PF3D7_1252600 (Esterase, putative), Plasmodium falciparum

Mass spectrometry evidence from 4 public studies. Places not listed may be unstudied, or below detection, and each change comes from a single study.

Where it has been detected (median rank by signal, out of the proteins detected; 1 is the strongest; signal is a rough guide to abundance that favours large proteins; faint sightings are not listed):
- asexual blood stage (Plasmodium falciparum with Homo sapiens) [no. 2300 of 5900 (1 study)]
- cultured cells (Plasmodium falciparum with Homo sapiens) [no. 1600 of 2500 (1 study)]
- cultured cells [no. 2500 of 3800 (2 studies, 2200 to 2800)]